**Homo sapiens TRIM33 (E3 ubiquitin-protein ligase TRIM33) (entries 1 to 277 of 555)**

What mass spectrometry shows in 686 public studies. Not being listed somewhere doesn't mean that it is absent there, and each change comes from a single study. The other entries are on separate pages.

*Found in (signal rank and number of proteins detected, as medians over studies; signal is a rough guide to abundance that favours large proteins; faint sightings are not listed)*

• iPSC-derived midbrain progenitor cells	no. 290 of 6700 (1 study)
• placental villi	no. 250 of 3200 (1 study)
• MCF7 and T47D cells	no. 420 of 7400 (1 study)
• LM2 cells	no. 430 of 7400 (1 study)
• placental villi (Homo sapiens with Zika virus)	no. 360 of 3200 (1 study)
• endothelial colony forming cells	no. 720 of 8300 (1 study)
• stem cell-derived cerebral organoids	no. 620 of 5600 (1 study)
• fibroblasts (Homo sapiens with Human betaherpesvirus 5)	no. 800 of 6900 (1 study)
• JJN-3 cells	no. 940 of 8400 (1 study)
• mammary epithelial and breast cancer cell lines	no. 680 of 4300 (1 study)
• NALM-6 cells	no. 990 of 8100 (1 study)
• MCF7-TR cells	no. 620 of 3100 (1 study)
• HPAC cells	no. 940 of 6100 (1 study)
• LPS141 cells	no. 1000 of 6600 (1 study)
• iPSC-derived neuronal cells	no. 1100 of 7600 (1 study)
• MelJuSo cells	no. 1000 of 6700 (1 study)
• Panc 10.05 cells	no. 970 of 5500 (1 study)
• MCF-7 cells	no. 890 of 4200 (35 studies, middle half 630 to 1100)
• NCI-H1568 cells	no. 1200 of 7200 (1 study)
• THP-1 macrophages (Homo sapiens with Vaccinia virus)	no. 1200 of 7200 (1 study)
• iPSC-derived neural cells	no. 1300 of 8300 (1 study)
• MAST109 cells	no. 1400 of 8700 (1 study)
• HFFF2 cells (Homo sapiens with Human betaherpesvirus 5)	no. 1200 of 6800 (1 study)
• Mast97 cells	no. 1400 of 8700 (1 study)
• KBM-7 cells	no. 1300 of 7500 (1 study)
• KYSE-270 cells	no. 1400 of 8300 (1 study)
• ovarian clear cell carcinoma cells	no. 1200 of 6100 (1 study)
• Flp-In T-REx 293 cells	no. 1500 of 8300 (1 study)
• IMR-32 cells	no. 920 of 3200 (1 study)
• THP-1 cells (Homo sapiens with Semliki Forest virus)	no. 1200 of 4900 (1 study)
• MOLT-4 cells	no. 1300 of 5600 (2 studies, 1200 to 1400)
• OCI-Ly1 cells	no. 1500 of 7900 (1 study)
• D283 Med cells	no. 1700 of 9600 (1 study)
• embryonic stem cells	no. 1500 of 7200 (5 studies, 910 to 2500)
• patient-derived tumoroids	no. 1500 of 6600 (1 study)
• WM239A cells	no. 1500 of 7200 (1 study)
• NT2-D1 cells	no. 1300 of 4800 (1 study)
• urothelial cells	no. 1600 of 7500 (1 study)
• urinary bladder	no. 1300 of 4600 (1 study)
• urothelial cells (Homo sapiens with BK polyomavirus)	no. 1600 of 7500 (1 study)
• TIG-3 cells	no. 1500 of 6700 (1 study)
• NCI-H929 cells	no. 1700 of 8500 (1 study)
• BeWo b30 cells	no. 1200 of 4000 (1 study)
• KCNR cells	no. 1800 of 8700 (1 study)
• SCC13 cells	no. 1300 of 4400 (1 study)
• renal proximal tubular epithelial cells (Homo sapiens with BK polyomavirus)	no. 1700 of 7500 (1 study)
• BT-20 cells	no. 1500 of 6000 (2 studies, 1100 to 1900)
• osteosarcoma cells	no. 1700 of 7100 (1 study)
• MEL202 R625G-DEG cells	no. 1800 of 7900 (1 study)
• NT2 cells	no. 1600 of 6100 (2 studies, 890 to 2200)
• TEX cells	no. 1700 of 6800 (1 study)
• UT-7 cells	no. 1500 of 5900 (1 study)
• renal proximal tubular epithelial cells	no. 1800 of 7500 (1 study)
• GP2d cells	no. 1600 of 6200 (1 study)
• 1321N1 cells	no. 2100 of 11000 (1 study)
• induced pluripotent stem cells	no. 1800 of 7300 (16 studies, middle half 1600 to 2300)
• T2 cells	no. 1400 of 4700 (1 study)
• A431 cells	no. 1900 of 8000 (2 studies, 1800 to 2000)
• SU.86.86 cells	no. 1900 of 7900 (1 study)
• Merkel cell carcinoma xenograft tumor (Homo sapiens with Mus musculus)	no. 2200 of 11000 (1 study)
• embryoid bodies	no. 1800 of 7200 (1 study)
• prostate cancer organoids	no. 1800 of 7100 (1 study)
• COR-L24 cells	no. 2000 of 8500 (1 study)
• H9 embryonic stem cells	no. 1500 of 4600 (1 study)
• soleus muscle	no. 1700 of 5800 (1 study)
• SK-N-BE(2) cells (Homo sapiens with Human alphaherpesvirus 3)	no. 1600 of 5600 (1 study)
• SEM cells	no. 2000 of 8100 (1 study)
• CD34+ hematopoietic stem/progenitor cells	no. 1800 of 7000 (1 study)
• hESC-derived organoids	no. 1900 of 7200 (1 study)
• SK-MEL-2 cells	no. 1800 of 6600 (1 study)
• SK-MEL-28 cells	no. 1900 of 7000 (2 studies, 1800 to 1900)
• OMM2.3 cells	no. 1300 of 3300 (1 study)
• Flp-In 293 cells	no. 2000 of 7700 (1 study)
• bronchial epithelial cells	no. 1400 of 3700 (1 study)
• cultured breast cell line	no. 1900 of 6900 (1 study)
• JeKo-1 cells	no. 1700 of 5500 (1 study)
• MKL-1 cells (Homo sapiens with Merkel cell polyomavirus)	no. 1500 of 3900 (1 study)
• WaGa cells (Homo sapiens with Merkel cell polyomavirus)	no. 1500 of 4200 (1 study)
• HT-1080 cells	no. 2100 of 8200 (3 studies, 2000 to 2800)
• giant cell tumor of bone cells	no. 2000 of 7000 (1 study)
• lentoid bodies	no. 2200 of 8700 (1 study)
• RS4;11 cells	no. 1800 of 5800 (1 study)
• RC-K8 cells	no. 2100 of 7800 (1 study)
• OVCAR-8 cells	no. 1900 of 6000 (3 studies, 1500 to 2300)
• NB1 cells	no. 2200 of 8300 (2 studies, 1700 to 2700)
• naive pluripotent stem cells	no. 1600 of 4300 (1 study)
• RKO cells	no. 1900 of 5900 (7 studies, 1100 to 3200)
• EBC-1 cells	no. 2000 of 7100 (1 study)
• KM12L4a cells	no. 1800 of 5600 (1 study)
• LS1034 cells	no. 2200 of 7900 (1 study)
• stem cell-derived cardiomyocyte aggregates	no. 1600 of 4000 (1 study)
• cancer cell lines	no. 2100 of 6900 (2 studies, 1000 to 3100)
• fibroblasts (Homo sapiens with human cytomegalovirus)	no. 2000 of 6600 (1 study)
• 293T cells (Homo sapiens with Severe acute respiratory syndrome coronavirus 2)	no. 2200 of 7600 (1 study)
• iPSC-derived cardiac cells	no. 2100 of 6800 (1 study)
• BT-549 cells	no. 2100 of 7000 (3 studies, 1700 to 3100)
• SNU-C5 cells (Homo sapiens with Escherichia coli)	no. 2400 of 9100 (1 study)
• KARPAS-45 cells	no. 1500 of 3400 (1 study)
• P12-ICHIKAWA cells	no. 1500 of 3300 (1 study)
• NCI-H660 cells	no. 2500 of 9500 (1 study)
• U937 cells	no. 2000 of 5800 (5 studies, 440 to 2300)
• UPMM3 cells	no. 1500 of 3200 (1 study)
• peripheral blood leukocytes	no. 1600 of 4100 (1 study)
• medulloblastoma	no. 2300 of 7700 (2 studies, 2100 to 2500)
• colorectal cancer organoids	no. 2000 of 6200 (3 studies, 1900 to 2800)
• gastric cancer cell lines	no. 2200 of 7500 (1 study)
• neurons	no. 2000 of 5800 (1 study)
• VCaP cells	no. 2100 of 6300 (2 studies, 1900 to 2200)
• ALL-SIL cells	no. 1500 of 3300 (1 study)
• MDA-MB-468 cells	no. 2100 of 6200 (4 studies, 1700 to 2300)
• bone marrow plasma cells	no. 2000 of 5900 (1 study)
• HEK293 cells	no. 2100 of 6500 (40 studies, middle half 1800 to 2900)
• HL-60 cells	no. 2000 of 5800 (2 studies, 1600 to 2400)
• pancreatic duct-like organoids	no. 1900 of 5000 (2 studies, 1400 to 2400)
• SNU-C5 cells	no. 2400 of 8000 (1 study)
• Jurkat cells	no. 2100 of 6500 (14 studies, middle half 1700 to 2700)
• mesangial cells	no. 2200 of 6800 (1 study)
• cervical squamous cell carcinoma cells	no. 2100 of 6300 (1 study)
• LOUCY cells	no. 1600 of 3600 (1 study)
• HPB-ALL cells	no. 1500 of 3200 (1 study)
• U2OS cells	no. 2200 of 6700 (12 studies, middle half 2000 to 3100)
• U1 cells (Homo sapiens with Human immunodeficiency virus 1)	no. 2200 of 6400 (1 study)
• induced neurons	no. 2300 of 7600 (3 studies, 1300 to 3400)
• induced hepatocytes	no. 2100 of 5900 (1 study)
• HUVEC-CS cells	no. 2100 of 5900 (1 study)
• CCRF-CEM cells	no. 1600 of 3600 (1 study)
• A1847 cells	no. 1800 of 4400 (1 study)
• medulloblastoma tumor	no. 2500 of 8300 (1 study)
• K562 cells	no. 2100 of 5900 (23 studies, middle half 1600 to 2600)
• double-positive cells	no. 2100 of 5800 (1 study)
• HCT116 cells	no. 2100 of 5800 (27 studies, middle half 2000 to 2500)
• HEL92.1.7 cells	no. 2100 of 5800 (1 study)
• H460 cells	no. 2200 of 6500 (1 study)
• OECM-1 cells	no. 2300 of 6700 (1 study)
• A549 cells (Homo sapiens with Simian adenovirus Y25 with Severe acute respiratory syndrome coronavirus 2)	no. 2200 of 6400 (1 study)
• SET-2 cells	no. 2200 of 5900 (1 study)
• neural stem cells	no. 2600 of 8400 (2 studies, 1800 to 3300)
• iPSC-derived retinal pigment epithelium	no. 2400 of 7600 (1 study)
• PEER cells	no. 1600 of 3400 (1 study)
• 293T cells	no. 2100 of 5400 (2 studies, 1900 to 2200)
• SKOV3-IP1 cells	no. 2300 of 6300 (1 study)
• HLE-B3 cells	no. 2000 of 4600 (1 study)
• Huh7 cells (Homo sapiens with MERS coronavirus)	no. 2400 of 6900 (1 study)
• RD cells	no. 2500 of 7700 (2 studies, 2100 to 2900)
• OVCAR-3 cells	no. 2700 of 8700 (2 studies, 2000 to 3400)
• HFFF-TERT fibroblasts (Homo sapiens with Vaccinia virus)	no. 2400 of 6900 (2 studies, 2300 to 2600)
• GSC456 glioblastoma stem cells	no. 2400 of 7000 (1 study)
• MM.1S cells	no. 2400 of 7100 (2 studies, 2100 to 2800)
• KG-1 cells	no. 2300 of 6000 (1 study)
• HepG2 cells	no. 2400 of 7000 (16 studies, middle half 2200 to 3200)
• luminal progenitor cells	no. 2200 of 5800 (1 study)
• HEK293T cells	no. 2200 of 5600 (39 studies, middle half 1700 to 2800)
• SK-N-BE(2) cells	no. 2400 of 6600 (2 studies, 1700 to 3000)
• THP-1 cells	no. 2200 of 5500 (14 studies, middle half 1600 to 2600)
• HFFF2 cells	no. 2400 of 6700 (1 study)
• iPSC-derived neurons	no. 2400 of 6900 (5 studies, 1600 to 4500)
• HFFF-TERT fibroblasts (Homo sapiens with Human betaherpesvirus 5)	no. 2500 of 7000 (2 studies, 1600 to 3300)
• neural progenitor cells	no. 2500 of 7300 (3 studies, 2100 to 2900)
• OV81.2 cells	no. 2500 of 7200 (1 study)
• PeTa cells	no. 1800 of 3700 (1 study)
• HFFF-TERT fibroblasts	no. 2500 of 6900 (2 studies, 2200 to 2700)
• retinal pigment epithelium	no. 2500 of 7100 (1 study)
• HAP1 cells	no. 2500 of 7100 (10 studies, middle half 2300 to 3100)
• bone marrow mesenchymal stem cells	no. 2500 of 7100 (1 study)
• H4 neuroglioma cells	no. 1800 of 3500 (1 study)
• 143B cells	no. 2000 of 4500 (1 study)
• A549-ACE2 cells	no. 2300 of 5700 (2 studies, 2200 to 2400)
• Huh7 cells	no. 2600 of 7300 (10 studies, middle half 2000 to 3500)
• acute myeloid leukemia cells	no. 2000 of 4300 (1 study)
• MDA-MB-231 cells	no. 2300 of 5700 (21 studies, middle half 1900 to 2800)
• telencephalic organoids	no. 2300 of 5900 (1 study)
• cerebral organoids	no. 2400 of 6100 (6 studies, 1800 to 2900)
• 451Lu cells	no. 1900 of 4000 (1 study)
• Huh7 cells (Homo sapiens with Severe acute respiratory syndrome coronavirus 2)	no. 2400 of 5900 (2 studies, 2200 to 2500)
• SH-SY5Y cells	no. 2700 of 7500 (11 studies, middle half 2200 to 3600)
• peripheral blood mononuclear cells	no. 2400 of 5900 (3 studies, 2000 to 2800)
• KM12 cells	no. 2300 of 5500 (2 studies, 2200 to 2400)
• A549-hACE2 cells	no. 2500 of 6700 (1 study)
• iPSC-derived cardiomyocytes	no. 2900 of 8500 (2 studies, 1600 to 4100)
• UPMM2 cells	no. 1700 of 3000 (1 study)
• LP-1 cells	no. 2800 of 8100 (1 study)
• pancreatic cancer cells	no. 2500 of 6300 (3 studies, 1300 to 3800)
• GAMG cells	no. 2600 of 7000 (2 studies, 2400 to 2900)
• SW620 cells	no. 2600 of 6700 (4 studies, 2000 to 3100)
• HT-29 cells	no. 2700 of 7500 (5 studies, 2000 to 3300)
• MIA PaCa-2 cells	no. 2500 of 6500 (6 studies, 1500 to 4200)
• Kasumi-1 cells	no. 2200 of 5000 (2 studies, 1700 to 2700)
• osteoblasts	no. 2700 of 7100 (1 study)
• ML-2 cells	no. 2400 of 5800 (1 study)
• PL-21 cells	no. 2400 of 5700 (1 study)
• kidney tubular epithelial cells	no. 3000 of 9200 (1 study)
• BxPC-3 cells	no. 1800 of 3400 (2 studies)
• Huh7 cells (Homo sapiens with SARS coronavirus)	no. 2500 of 6500 (1 study)
• lymphoma cell lines	no. 3000 of 9100 (1 study)
• KG-1a cells	no. 2500 of 6000 (1 study)
• dermal microvascular endothelial cells	no. 2600 of 6700 (2 studies, 2100 to 3100)
• HMC3 cells	no. 2900 of 8100 (2 studies, 2400 to 3400)
• T24 cells	no. 2600 of 6400 (2 studies, 2100 to 3000)
• iPSC-derived myoblasts	no. 2400 of 5700 (1 study)
• A549-ACE2 cells (Homo sapiens with Severe acute respiratory syndrome coronavirus 2)	no. 2300 of 5200 (3 studies, 2300 to 3300)
• MOLT-16 cells	no. 1900 of 3400 (1 study)
• N/TERT-1 keratinocytes	no. 2700 of 6900 (1 study)
• PSN1 cells	no. 3000 of 8900 (1 study)
• Ramos cells	no. 2600 of 6600 (3 studies, 2600 to 3100)
• HK-2 cells (Homo sapiens with Severe acute respiratory syndrome coronavirus 2)	no. 2100 of 4300 (1 study)
• A549-hACE2 cells (Homo sapiens with Severe acute respiratory syndrome coronavirus 2)	no. 2700 of 6700 (1 study)
• PNT1A cells	no. 2400 of 5300 (1 study)
• foreskin fibroblasts	no. 2800 of 7200 (1 study)
• Ewing sarcoma xenograft tumors (Homo sapiens with Mus musculus)	no. 2400 of 5600 (1 study)
• SK-OV-3 cells	no. 2000 of 3900 (3 studies, 1500 to 2300)
• AC16 cells (Homo sapiens with Severe acute respiratory syndrome coronavirus 2)	no. 2200 of 4400 (1 study)
• SK-BR-3 cells	no. 2500 of 5700 (2 studies, 2300 to 2600)
• PLB-985 cells	no. 2500 of 5900 (1 study)
• SW1463 cells	no. 3000 of 8600 (1 study)
• cortical plate	no. 1700 of 2600 (1 study)
• THP-1 macrophages	no. 2400 of 5500 (6 studies, 1100 to 3800)
• iPS cells	no. 2000 of 3800 (4 studies, 1800 to 2600)
• ARPE-19 cells	no. 3000 of 8300 (1 study)
• PEO1 cells	no. 2600 of 6300 (1 study)
• EOL-1 cells	no. 2500 of 5900 (1 study)
• OCI cells	no. 1800 of 2900 (1 study)
• AML cells	no. 2600 of 5800 (4 studies, 930 to 4100)
• SKM-1 cells	no. 2600 of 6000 (1 study)
• ME-1 cells	no. 2600 of 5800 (1 study)
• LS180 cells	no. 3500 of 11000 (1 study)
• LM3 cells	no. 2500 of 5300 (1 study)
• A549 cells (Homo sapiens with Severe acute respiratory syndrome coronavirus 2)	no. 2600 of 6000 (2 studies, 2300 to 2900)
• melanoma	no. 2900 of 7400 (2 studies, 2100 to 3700)
• A431/CCKBR cells	no. 2000 of 3500 (1 study)
• hepatic progenitor cells	no. 2000 of 3400 (1 study)
• DLD-1 cells	no. 2300 of 4600 (7 studies, 1800 to 3200)
• SW1710 cells	no. 1700 of 2500 (1 study)
• SW48 cells	no. 2000 of 3400 (1 study)
• lung	no. 3200 of 8800 (3 studies, 3100 to 3700)
• HFFF-TERT fibroblasts (Homo sapiens with human cytomegalovirus)	no. 2600 of 5800 (1 study)
• Caco-2 cells	no. 2600 of 6000 (4 studies, 1700 to 3600)
• WM-266-4 cells	no. 1700 of 2500 (1 study)
• T-REx-293 cells	no. 2900 of 7100 (2 studies, 2600 to 3200)
• UM-UC-3 cells	no. 2200 of 4100 (2 studies, 1900 to 2500)
• OCI-AML2 cells	no. 2700 of 6100 (1 study)
• HCCLM3 cells	no. 2600 of 5800 (1 study)
• NB4 cells	no. 2700 of 6000 (1 study)
• SIG-M5 cells	no. 2600 of 5800 (1 study)
• Calu-3 cells (Homo sapiens with Severe acute respiratory syndrome coronavirus 2)	no. 3000 of 7400 (2 studies, 2400 to 3600)
• NCI-H23 cells	no. 2700 of 6100 (2 studies, 2400 to 3000)
• glioblastoma cells	no. 3200 of 8700 (2 studies, 1700 to 4800)
• SQ20B cells	no. 2000 of 3200 (1 study)
• hTERT RPE-1 cells	no. 3100 of 7800 (2 studies)
• OCI-AML3 cells	no. 2700 of 6000 (1 study)
• KM12C cells	no. 2900 of 6800 (1 study)
• trophectoderm-like cells	no. 3300 of 8600 (1 study)
• iPSC-derived cardiomyocyte differentiation culture	no. 2300 of 4400 (1 study)
• OCI-AML5 cells	no. 2700 of 5900 (1 study)
• memory T cells	no. 2600 of 5500 (1 study)
• ACH-3P cells	no. 1800 of 2600 (1 study)
• low-grade serous ovarian carcinoma cell lines	no. 2600 of 5500 (1 study)
• MCF10A cells	no. 2900 of 6800 (6 studies, 1200 to 4400)
• KM12SM cells	no. 2900 of 6700 (1 study)
• 22Rv1 cells	no. 2700 of 5600 (6 studies, 2100 to 3400)
• HSB-2 cells	no. 2100 of 3300 (1 study)
• MOLM-13 cells	no. 2700 of 5800 (3 studies, 2700 to 3700)
• QBI-293 cells	no. 3000 of 7000 (1 study)
• MM6 cells	no. 2800 of 5900 (1 study)
• SUP-T1 cells	no. 2000 of 3100 (1 study)
• Mono-Mac-6 cells	no. 2800 of 6000 (1 study)
• HEL cells	no. 2700 of 5500 (1 study)
• frontal lobe	no. 2000 of 2900 (1 study)
• HEK293A cells	no. 2400 of 4400 (1 study)
• LNCaP AI cells	no. 3000 of 6700 (1 study)
• A-498 cells	no. 3100 of 7400 (1 study)
• skull	no. 2100 of 3300 (1 study)
• MDA-MB-231-LM2 cells	no. 2700 of 5600 (1 study)
• iPSC-derived astrocytes (Homo sapiens with JC polyomavirus)	no. 3200 of 7600 (1 study)
• A375 cells	no. 2900 of 6000 (12 studies, middle half 2600 to 3500)
• imBMEP-A cells	no. 2200 of 3500 (1 study)
• colon cancer cells	no. 2900 of 6100 (1 study)
• AsPC-1 cells	no. 2700 of 5300 (2 studies, 2500 to 2900)